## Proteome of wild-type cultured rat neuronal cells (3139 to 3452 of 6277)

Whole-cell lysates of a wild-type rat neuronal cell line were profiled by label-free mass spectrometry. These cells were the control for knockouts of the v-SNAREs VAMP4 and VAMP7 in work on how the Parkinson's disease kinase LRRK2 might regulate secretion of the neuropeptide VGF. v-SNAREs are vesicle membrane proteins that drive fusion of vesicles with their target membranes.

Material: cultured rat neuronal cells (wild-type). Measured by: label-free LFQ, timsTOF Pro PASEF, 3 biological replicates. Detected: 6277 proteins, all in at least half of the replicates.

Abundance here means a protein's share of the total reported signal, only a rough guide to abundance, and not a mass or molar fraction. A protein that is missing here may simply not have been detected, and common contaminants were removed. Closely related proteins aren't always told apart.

Gene name,Description,Abundance (ppm)
Bud31,Protein BUD31 homolog,41
Disp2,Protein dispatched homolog 2,41
Clptm1l,Lipid scramblase CLPTM1L,41
Mapkapk2,non-specific serine/threonine protein kinase,41
Rcn2,Reticulocalbin-2,41
Syap1,Synapse-associated protein 1,41
Mrpl58,Mitochondrial ribosomal protein L58,41
Exosc7,Ribosomal RNA-processing protein 42,41
Utrn,Utrophin,40
Unc119b,Malectin,40
Wdr11,WD repeat domain 11,40
Hmox1,Heme oxygenase 1,40
Sart1,U4/U6.U5 tri-snRNP-associated protein 1,40
Sun2,Sad1 and UNC84 domain containing 2,40
Slc7a6,Y+L amino acid transporter 2,40
Npm3,Nucleoplasmin-3,40
Macrod1,ADP-ribose glycohydrolase MACROD1,40
Gclc,Glutamate--cysteine ligase catalytic subunit,40
Prpf4,U4/U6 small nuclear ribonucleoprotein Prp4,40
Arap1,"Arf-GAP with Rho-GAP domain, ANK repeat and PH domain-containing protein 1",40
Yars2,"Tyrosine--tRNA ligase, mitochondrial",40
Nhlrc2,NHL repeat-containing protein 2,40
Armc9,LisH domain-containing protein ARMC9,40
Lemd2,LEM domain containing 2,40
Fnbp1,Formin-binding protein 1,40
Hacd2,Very-long-chain (3R)-3-hydroxyacyl-CoA dehydratase,40
Tmem101,Transmembrane protein 101,40
Ndufb9,NADH dehydrogenase [ubiquinone] 1 beta subcomplex subunit 9,40
Wdhd1,WD repeat and HMG-box DNA-binding protein 1,40
Dock11,Dedicator of cytokinesis 11,40
Jagn1,Protein jagunal homolog 1,40
Chm,Rab proteins geranylgeranyltransferase component A 1,40
Btaf1,B-TFIID TATA-box binding protein associated factor 1,40
Surf2,Surfeit 2,40
Ccdc50,Coiled-coil domain-containing protein 50,40
Ahnak2,,40
Arl14ep,ARL14 effector protein,40
Mpp2,MAGUK p55 subfamily member 2,40
Tmem263,RGD1563325 protein,40
Rab3b,Ras-related protein Rab-3B,40
Dag1,Dystroglycan 1,40
Scyl1,N-terminal kinase-like protein,40
Galnt2,Polypeptide N-acetylgalactosaminyltransferase,40
Dop1b,DOP1 leucine zipper like protein B,40
Mettl2,tRNA N(3)-cytidine methyltransferase,40
Rgs17,Regulator of G-protein signaling 17,40
A0A0G2JXG5,,40
Pkn2,Serine/threonine-protein kinase N2,40
Agpat5,,39
Bola1,BolA-like protein 1,39
Kif5a,Kinesin heavy chain isoform 5A,39
Ociad2,OCIA domain containing 2,39
Pou2f1,"POU domain, class 2, transcription factor 1",39
Twf2,Twinfilin actin-binding protein 2,39
Ufl1,E3 UFM1-protein ligase 1,39
Slc2a6,Solute carrier family 2 member 6,39
Copz2,Coatomer subunit zeta,39
Smc3,Structural maintenance of chromosomes protein 3,39
Zfp512,Zinc finger protein 512,39
Dnaja3,"DnaJ homolog subfamily A member 3, mitochondrial",39
Stxbp2,Syntaxin-binding protein 2,39
Fmr1,Fragile X messenger ribonucleoprotein 1,39
Polr2b,DNA-directed RNA polymerase,39
Gab2,GRB2-associated-binding protein 2,39
Diras1,DIRAS family GTPase 1,39
Gnpnat1,,39
Abhd10,"Palmitoyl-protein thioesterase ABHD10, mitochondrial",39
Exosc5,Exosome component 5,39
Spart,Spartin,39
Ascc1,Activating signal cointegrator 1 complex subunit 1,39
Fahd2a,"Oxaloacetate tautomerase Fahd2a, mitochondrial",39
Pacsin3,Protein kinase C and casein kinase substrate in neurons 3,39
Rab19,Ras-related protein Rab-19,39
Arl6ip4,ADP-ribosylation factor-like protein 6-interacting protein 4,39
Cpt2,"Carnitine O-palmitoyltransferase 2, mitochondrial",39
Tmem115,Transmembrane protein 115,39
A0A140TAA1,,39
Mcrip1,Mapk-regulated corepressor-interacting protein 1,39
Txnrd2,"Thioredoxin reductase 2, mitochondrial",39
Rbm42,RNA-binding protein 42,39
Lmnb2,Lamin B2,39
Seh1l,,39
Stx1b,Syntaxin-1B,39
Mrps11,Mitochondrial ribosomal protein S11,39
Cdc37l1,Hsp90 co-chaperone Cdc37-like 1,39
Abcb11,Bile salt export pump,39
Sp1,Transcription factor Sp1,39
Tti1,TELO2-interacting protein 1 homolog,39
Scly,Selenocysteine lyase,39
Cc2d1b,Coiled-coil and C2 domain-containing protein 1B,39
Gatd1,Glutamine amidotransferase-like class 1 domain-containing protein 1,39
Mrps18b,Small ribosomal subunit protein mS40,39
Arhgef2,Rho guanine nucleotide exchange factor 2,39
Xxylt1,Xyloside xylosyltransferase 1,39
Nf1,Neurofibromin,39
Ppp1r8,,39
Ttc33,,39
Prkci,Protein kinase C iota type,39
Tor1a,Torsin-1A,39
Hap1,Huntingtin-associated protein 1,39
Cldn3,Claudin-3,38
Romo1,Reactive oxygen species modulator 1,38
Dennd5b,DENN domain containing 5B,38
Lonp2,"Lon protease homolog 2, peroxisomal",38
Parp9,Parp9 protein,38
Stau1,Double-stranded RNA-binding protein Staufen homolog 1,38
Fkbpl,FK506-binding protein-like,38
Nck1,Cytoplasmic protein,38
Snx9,Sorting nexin,38
Trnt1,"CCA tRNA nucleotidyltransferase 1, mitochondrial",38
Prune1,Exopolyphosphatase PRUNE1,38
Rab24,"RAB24, member RAS oncogene family",38
Coq5,"2-methoxy-6-polyprenyl-1,4-benzoquinol methylase, mitochondrial",38
Pef1,Peflin,38
Ecsit,"Evolutionarily conserved signaling intermediate in Toll pathway, mitochondrial",38
Txndc9,Thioredoxin domain-containing protein 9,38
Ubl4a,Ubiquitin-like protein 4A,38
Zc3h7b,Zinc finger CCCH-type containing 7B,38
Ppp2r5b,Serine/threonine-protein phosphatase 2A 56 kDa regulatory subunit beta isoform,38
Trabd,TraB domain containing,38
Dock7,Dedicator of cytokinesis 7,38
Itm2c,Integral membrane protein 2C,38
Exoc5,Exocyst complex component 5,38
Erh,Enhancer of rudimentary homolog,38
Rbl2,Retinoblastoma-like protein 2,38
Ppp3r1,Calcineurin subunit B type 1,38
Rabac1,Prenylated Rab acceptor protein 1,38
Sorbs3,,38
Exosc1,Exosome complex component CSL4,38
Mrps28,LRRGT00031,38
Dpp8,,38
Golim4,Golgi integral membrane protein 4,38
Tor4a,Torsin-4A,38
Arl10,,38
Cab39l,Calcium binding protein 39-like,38
Wdr45,WD repeat domain phosphoinositide-interacting protein 4,38
Unc5b,Netrin receptor UNC5B,38
Dab2ip,Disabled homolog 2-interacting protein,38
Aftph,Aftiphilin,38
Map2,Microtubule-associated protein 2,38
Cox20,,38
Hexim1,Protein HEXIM1,38
Mrps25,Small ribosomal subunit protein mS25,38
Mrps33,Small ribosomal subunit protein mS33,38
Eif2b3,Translation initiation factor eIF2B subunit gamma,38
Prpf3,U4/U6 small nuclear ribonucleoprotein Prp3,38
Galns,N-acetylgalactosamine-6-sulfatase,38
Mre11,Double-strand break repair protein MRE11,37
Eml3,Echinoderm microtubule-associated protein-like 3,37
Ptpmt1,Phosphatidylglycerophosphatase and protein-tyrosine phosphatase 1,37
Sgsm1,Small G protein signaling modulator 1,37
Rfc4,Replication factor C subunit 4,37
Pex13,Peroxisomal membrane protein PEX13,37
Ripk3,Receptor-interacting serine/threonine-protein kinase 3,37
Pnma2,PNMA family member 2,37
Gid4,GID4 protein,37
Wnk1,Serine/threonine-protein kinase WNK1,37
Ptpn21,Tyrosine-protein phosphatase non-receptor type 21,37
Ubp1,Upstream binding protein 1,37
Hectd1,E3 ubiquitin-protein ligase,37
Eif4e2,Eukaryotic translation initiation factor 4E type 2,37
Cox5a,"Cytochrome c oxidase subunit 5A, mitochondrial",37
Brd4,Bromodomain containing 4,37
Slc38a1,Sodium-coupled neutral amino acid symporter 1,37
Map4k4,non-specific serine/threonine protein kinase,37
Prcc,Proline rich mitotic checkpoint control factor,37
Srpk1,SRSF protein kinase 1,37
Scube1,"Signal peptide, CUB and EGF-like domain-containing protein 1",37
Mark2,Serine/threonine-protein kinase MARK2,37
Ppp1r11,E3 ubiquitin-protein ligase PPP1R11,37
Snw1,SNW domain-containing protein 1,37
Ica1,Islet cell autoantigen 1,37
Sra1,Steroid receptor RNA activator 1,37
Cbx1,Chromobox 1,37
Pi4kb,Phosphatidylinositol 4-kinase beta,37
Ythdc2,,37
Cog2,Conserved oligomeric Golgi complex subunit 2,37
Strip1,Striatin-interacting protein 1,37
Stk3,Serine/threonine-protein kinase 3,37
Mrpl43,Large ribosomal subunit protein mL43,37
Gcc2,GRIP and coiled-coil domain-containing protein 2,37
Oplah,5-oxoprolinase,36
Smad2,Mothers against decapentaplegic homolog 2,36
Stambp,STAM-binding protein,36
Ctdp1,RNA polymerase II subunit A C-terminal domain phosphatase,36
Ergic2,Endoplasmic reticulum-Golgi intermediate compartment protein,36
Nat10,RNA cytidine acetyltransferase,36
Gnpda2,Glucosamine-6-phosphate isomerase,36
Mad1l1,Mitotic arrest deficient 1 like 1,36
Spg7,Mitochondrial inner membrane m-AAA protease component paraplegin,36
Pnpo,Pyridoxine-5'-phosphate oxidase,36
Stx18,Syntaxin-18,36
Fnbp1l,Formin-binding protein 1-like,36
Zdbf2,"Zinc finger, DBF-type containing 2",36
Mrps5,Small ribosomal subunit protein uS5m,36
Gsk3a,Glycogen synthase kinase-3 alpha,36
Coq8a,"Atypical kinase COQ8A, mitochondrial",36
Gemin5,Gem-associated protein 5,36
Mrpl49,Large ribosomal subunit protein mL49,36
Aak1,AP2-associated protein kinase 1,36
Ppig,Peptidyl-prolyl cis-trans isomerase G,36
Prmt3,Protein arginine N-methyltransferase 3,36
Trim5,Tripartite motif-containing 5,36
Rnf2,E3 ubiquitin-protein ligase RING2,36
Atg5,Autophagy protein 5,36
Rnf214,Ring finger protein 214,36
Bccip,BRCA2 and CDKN1A-interacting protein,36
Czib,CXXC motif containing zinc binding protein,36
Ano10,Anoctamin,36
Card9,Caspase recruitment domain-containing protein 9,36
Fez1,Fasciculation and elongation protein zeta-1,36
Tapt1,,36
Bid,BH3-interacting domain death agonist,36
Cir1,Corepressor interacting with RBPJ 1,36
Pdcd2,Programmed cell death protein 2,36
Ercc4,DNA repair endonuclease XPF,36
Trim47,E3 ubiquitin-protein ligase TRIM47,36
Mfsd1,Lysosomal dipeptide transporter MFSD1,36
Leo1,RNA polymerase-associated protein LEO1,36
Hccs,Holocytochrome c-type synthase,36
Lzts2,Leucine zipper putative tumor suppressor 2,36
Mfsd10,Major facilitator superfamily domain containing 10,36
Ift57,Intraflagellar transport protein 57 homolog,36
Ephx2,Bifunctional epoxide hydrolase 2,36
Fam98c,"Family with sequence similarity 98, member C",36
Edc3,Enhancer of mRNA-decapping protein 3,36
Nrbp1,Nuclear receptor-binding protein,36
Ptpn12,Protein-tyrosine-phosphatase,36
Gak,Cyclin-G-associated kinase,36
Abhd4,(Lyso)-N-acylphosphatidylethanolamine lipase,36
Cpne7,Copine-7,36
Uck1,Uridine-cytidine kinase,36
Cnot4,CCR4-NOT transcription complex subunit 4,36
Gprasp2,G protein-coupled receptor associated sorting protein 2,35
Akt1,RAC-alpha serine/threonine-protein kinase,35
Rnf146,E3 ubiquitin-protein ligase RNF146,35
Ppm1h,Protein phosphatase 1H,35
Atg9a,Autophagy-related protein 9A,35
Pus1,Pseudouridylate synthase 1 homolog,35
Ash2l,ASH2 like histone lysine methyltransferase complex subunit,35
Aph1a,Gamma-secretase subunit APH-1,35
Pts,6-pyruvoyl tetrahydrobiopterin synthase,35
Klc3,Kinesin light chain 3,35
Iscu,Iron-sulfur cluster assembly enzyme ISCU,35
Atpaf2,ATP synthase mitochondrial F1 complex assembly factor 2,35
Tcf25,Transcription factor 25,35
Strbp,Spermatid perinuclear RNA-binding protein,35
Cmpk2,"UMP-CMP kinase 2, mitochondrial",35
Sf3a2,Splicing factor 3A subunit 2,35
Cep170b,Centrosomal protein 170B,35
Gcat,"2-amino-3-ketobutyrate coenzyme A ligase, mitochondrial",35
Nherf2,Na(+)/H(+) exchange regulatory cofactor NHE-RF2,35
Pabpc4,Polyadenylate-binding protein,35
Fads3,Fatty acid desaturase 3,35
Renbp,N-acylglucosamine 2-epimerase,35
Golga7,Golgin subfamily A member 7,35
Ctr9,RNA polymerase-associated protein CTR9 homolog,35
Pes1,Pescadillo homolog,35
Mfn2,Mitofusin-2,35
Peds1,Tmem189 protein,35
Prmt9,Protein arginine N-methyltransferase 9,35
Pcca,"Propionyl-CoA carboxylase alpha chain, mitochondrial",35
Tcp11l2,T-complex protein 11-like protein 2,35
Ube2s,Ubiquitin-conjugating enzyme E2 S,35
Odr4,Protein odr-4 homolog,35
Ppp1r10,Serine/threonine-protein phosphatase 1 regulatory subunit 10,35
Abcg3l4,"ATP-binding cassette, subfamily G (WHITE), member 3-like 4",35
Zc3h18,Zinc finger CCCH domain-containing protein 18,35
Tatdn1,Deoxyribonuclease TATDN1,35
Ddhd2,DDHD domain containing 2,35
Pias2,E3 SUMO-protein ligase PIAS2,35
Polr1b,DNA-directed RNA polymerase I subunit RPA2,35
Dph5,diphthine methyl ester synthase,35
Ankhd1,,35
Parp10,Poly [ADP-ribose] polymerase,35
Sbf2,LOC691036 protein,35
Pik3cb,"Phosphatidylinositol 4,5-bisphosphate 3-kinase catalytic subunit beta isoform",35
Ppp6r2,"Protein phosphatase 6, regulatory subunit 2",35
Fam3a,Fam3a protein,35
Rfc1,Replication factor C subunit 1,35
Brwd1,Bromodomain and WD repeat-containing protein 1,35
Rsbn1l,Round spermatid basic protein 1-like,35
Tssc4,U5 small nuclear ribonucleoprotein TSSC4,35
Il6st,Interleukin-6 receptor subunit beta,35
Sergef,Secretion regulating guanine nucleotide exchange factor,35
Kras,GTPase KRas,34
Mecr,"Enoyl-[acyl-carrier-protein] reductase, mitochondrial",34
Txnl4a,Thioredoxin-like protein,34
Gucy1a1,Guanylate cyclase soluble subunit alpha-1,34
Abcc4,ATP-binding cassette subfamily C member 4,34
Ndufaf5,"Arginine-hydroxylase NDUFAF5, mitochondrial",34
Prpf38b,Pre-mRNA-splicing factor 38B,34
Recql5,ATP-dependent DNA helicase Q5,34
Elmo3,Engulfment and cell motility protein 3,34
Taok1,Serine/threonine-protein kinase TAO1,34
Pfdn4,Prefoldin subunit 4,34
Ripk1,Receptor-interacting serine/threonine-protein kinase 1,34
Frg1,Protein FRG1,34
Rabggta,Geranylgeranyl transferase type-2 subunit alpha,34
Ppp4r2,"Protein phosphatase 4, regulatory subunit 2",34
Dcaf5,DDB1 and CUL4 associated factor 5,34
Dop1a,DOP1 leucine zipper like protein A,34
Mvk,Mevalonate kinase,34
Wbscr17,Polypeptide N-acetylgalactosaminyltransferase,34
Atp2b2,Plasma membrane calcium-transporting ATPase 2,34
Srek1,Splicing regulatory glutamine/lysine-rich protein 1,34
Pdp1,"[Pyruvate dehydrogenase [acetyl-transferring]]-phosphatase 1, mitochondrial",34
Ntrk1,High affinity nerve growth factor receptor,34
Uvssa,UV-stimulated scaffold protein A,34
Ppih,Peptidyl-prolyl cis-trans isomerase,34
Pam16,Presequence translocase associated motor 16,34
Dnaaf5,"Dynein, axonemal, assembly factor 5",34
Sbno1,Protein strawberry notch homolog 1,34
Rbbp5,Retinoblastoma-binding protein 5,34